== Arabidopsis thaliana At5g12400 (DNA binding) [AT5G12400] ==

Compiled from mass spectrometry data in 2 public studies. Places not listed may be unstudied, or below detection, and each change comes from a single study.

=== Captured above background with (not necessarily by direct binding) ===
• histone H2B-TurboID pull-down vs nuclear TurboID-YFP control [biotin-labelled streptavidin pull-downs from transgenic Arabidopsis thaliana seedlings expressing nuclear TurboID-YFP]: 6.7× (n=3)
• AP1 pull-down vs YFP alone [GFP-trap pull-downs from nuclei of Arabidopsis thaliana shoot tissue]: 5.2× (n=3)
• CHR4 pull-down vs YFP alone [GFP-trap pull-downs from nuclei of Arabidopsis thaliana shoot tissue]: 51× (n=3)